Title: Glycine max GLYMA_18G298200 – Enoyl reductase (ER) domain-containing protein

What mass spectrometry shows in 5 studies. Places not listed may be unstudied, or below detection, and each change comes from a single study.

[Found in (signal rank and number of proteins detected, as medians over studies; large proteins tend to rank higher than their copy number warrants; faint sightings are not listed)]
• tofu — rank 420 of 1300 (1 study)
• root — rank 1200 of 5500 (1 study)
• alternative protein food — rank 1000 of 4300 (1 study)
• radicle — rank 1700 of 3100 (1 study)
• leaf — rank 4000 of 7200 (1 study)